# Human hepatocyte spheroids formed with a serum-free substitute versus fetal bovine serum, week 1 (1 to 158 of 316)

Primary human hepatocytes from one donor were allowed to form 3D spheroids for one week in normoglycemic medium supplemented either with fetal bovine serum or with an animal-free substitute cocktail that supplies defined components such as growth factors, fatty acids and selenium. Removing animal serum makes the culture chemically defined and avoids batch variation. Spheroids were compared at the end of the formation week.

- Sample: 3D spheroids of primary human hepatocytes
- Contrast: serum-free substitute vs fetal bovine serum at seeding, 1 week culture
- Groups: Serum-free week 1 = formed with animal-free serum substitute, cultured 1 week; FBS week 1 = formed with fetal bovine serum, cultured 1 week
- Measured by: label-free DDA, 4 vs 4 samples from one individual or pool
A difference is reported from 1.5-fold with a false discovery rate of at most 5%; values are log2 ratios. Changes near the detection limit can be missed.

Of 2960 proteins tested, 160 were higher and 156 lower in “Serum-free week 1” than in “FBS week 1”.

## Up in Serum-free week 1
SDS: +5.3, q=0.003; AKAP12: +4.2, q=9e-05; ANXA3: +4.1, q=2e-05; HPX: +3.3, q=2e-05; PLIN2: +2.6, q=0.0001; ALB: +2.5, q=8e-05; ANXA1: +2.4, q=1e-05; S100A11: +2.3, q=8e-05; SNCG: +2.3, q=5e-06; AFM: +2.3, q=4e-05; A1BG: +2.1, q=5e-05; KRT7: +1.9, q=6e-05; LBP: +1.9, q=2e-05.
OAT: +1.8, q=1e-05; TCIRG1: +1.7, q=6e-05; CP: +1.7, q=3e-05; MFGE8: +1.6, q=2e-05; P4HA1: +1.6, q=2e-05; GDF15: +1.6, q=0.0002; PLOD2: +1.5, q=1e-06; CEACAM1: +1.4, q=2e-06; CPM: +1.4, q=6e-05; GPX1: +1.4, q=2e-05; S100A14: +1.4, q=4e-05; PCK1: +1.4, q=7e-06; ATP2B4: +1.4, q=0.003.
PFKP: +1.4, q=0.001; ANGPTL4: +1.3, q=4e-05; HIGD1A: +1.3, q=0.002; CPD: +1.3, q=0.002; APOA2: +1.3, q=0.001; UPP1: +1.3, q=4e-05; TXNRD1: +1.2, q=1e-06; HAL: +1.2, q=6e-06; GPT2: +1.2, q=0.0003; APOB: +1.1, q=2e-05; S100A16: +1.1, q=0.0001; TGM2: +1.1, q=1e-06; SH3BGRL3: +1.1, q=2e-05.
CHP1: +1.1, q=0.0003; MRPL13: +1.1, q=0.001; ACSL5: +1.1, q=1e-05; IGFBP1: +1.0, q=1e-05; SFN: +1.0, q=0.002; MRPL21: +1.0, q=0.007; SLC38A2: +1.0, q=0.0007; TSKU: +1.0, q=6e-05; HKDC1: +1.0, q=2e-05; A2M: +1.0, q=0.0002; IGF2R: +1.0, q=0.0007; HMGA1: +1.0, q=0.001; GNS: +1.0, q=0.0001.
ATP6V0D1: +1.0, q=4e-06; ST3GAL1: +1.0, q=0.006; SQOR: +1.0, q=4e-06; PPIF: +1.0, q=7e-05; RRAD: +1.0, q=0.001; VAT1: +0.9, q=6e-06; SDSL: +0.9, q=4e-06; ARMCX3: +0.9, q=0.0007; SQSTM1: +0.9, q=7e-06; IQGAP1: +0.9, q=4e-05; HCCS: +0.9, q=0.0003; GPD2: +0.9, q=0.0002; CARS2: +0.9, q=0.006.
HP: +0.9, q=4e-05; SERPINA1: +0.9, q=0.0001; RAB8B: +0.9, q=0.005; RRAGC: +0.9, q=0.01; CAPN2: +0.8, q=7e-05; CAVIN1: +0.8, q=0.02; MGST3: +0.8, q=0.0004.

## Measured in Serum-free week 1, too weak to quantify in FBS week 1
CAV1: 4/4 replicates; COMMD9: 4/4 replicates; AGA: 4/4 replicates; INPP1: 4/4 replicates.

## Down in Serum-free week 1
SPP2: -3.8, q=1e-06; DENND5A: -3.5, q=0.0001; ANGPTL3: -3.0, q=6e-06; FBXO2: -2.2, q=2e-06; EPPK1: -2.0, q=0.002; CRYM: -2.0, q=0.0003; F10: -1.9, q=0.0009; TGFBI: -1.7, q=1e-05; STAM: -1.5, q=0.006; INHBE: -1.4, q=0.03; CRIP2: -1.4, q=4e-05; CYP3A7: -1.4, q=3e-07; ORM1: -1.3, q=2e-05; AKR1C2: -1.3, q=2e-06; SULT1A3/SULT1A4: -1.2, q=2e-05; ENO3: -1.2, q=7e-07; ADH1C: -1.2, q=9e-06; HSPB1: -1.2, q=3e-07; APOC3: -1.2, q=1e-06; HPD: -1.2, q=1e-06.
HABP2: -1.1, q=0.005; ALDOB: -1.1, q=2e-06; OCLN: -1.1, q=0.0006; AMPD2: -1.1, q=0.003; ARG1: -1.1, q=7e-07; COMT: -1.1, q=2e-06; PYGL: -1.1, q=1e-06; MRPS24: -1.1, q=0.0007; HSD17B13: -1.1, q=3e-06; C11orf54: -1.1, q=2e-06; APOC1: -1.1, q=8e-06; ALDH1L1: -1.1, q=3e-07; DDAH2: -1.1, q=0.001; CGNL1: -1.1, q=0.009; DPYSL2: -1.0, q=1e-06; MME: -1.0, q=0.004; APOM: -1.0, q=0.005; PRG4: -1.0, q=0.0002; PHYKPL: -1.0, q=0.0001; TFAM: -1.0, q=0.002.
COL18A1: -1.0, q=3e-05; UPB1: -1.0, q=1e-05; BDH2: -1.0, q=0.0002; ACOT12: -1.0, q=0.0002; TRIP6: -0.9, q=0.0002; TKFC: -0.9, q=2e-06; APOL1: -0.9, q=0.002; PALMD: -0.9, q=0.0001; HSD3B7: -0.9, q=1e-05; AHSG: -0.9, q=0.0002; ADH1B: -0.9, q=2e-06; GBP2: -0.9, q=0.002; UGT2B4: -0.9, q=1e-06; ADH6: -0.9, q=4e-06; SORBS2: -0.9, q=2e-05; APOL3: -0.9, q=2e-05; FAT1: -0.9, q=9e-05; AGL: -0.9, q=3e-06; AMDHD1: -0.9, q=0.0002; MPI: -0.9, q=0.002.
SHMT1: -0.9, q=4e-06; PSMB9: -0.9, q=0.0009; PLD3: -0.9, q=0.001; KNG1: -0.9, q=0.0001; BAAT: -0.8, q=6e-06; TTPA: -0.8, q=0.005; RGN: -0.8, q=1e-05; PAXX: -0.8, q=0.002; GBP1: -0.8, q=2e-05; UGP2: -0.8, q=1e-06; CAP2: -0.8, q=0.0005; PROC: -0.8, q=0.0008.

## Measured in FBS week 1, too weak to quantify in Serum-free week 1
FBLN1: 4/4 replicates; AQP9: 4/4 replicates; FABP5: 4/4 replicates; TMEM167A: 4/4 replicates; PPP1R12A: 4/4 replicates; SPP1: 4/4 replicates; SETD7: 4/4 replicates; ENAH: 4/4 replicates; TEX264: 4/4 replicates; PELP1: 4/4 replicates.

Glutathione peroxidase 1, a selenium-containing antioxidant enzyme, is higher with the substitute, which supplies selenium. Fatty acid-binding protein 5 was detected only in serum-formed spheroids. The biliary-type keratins 7 and 19 and annexins A1 and A3 are higher in serum-free spheroids.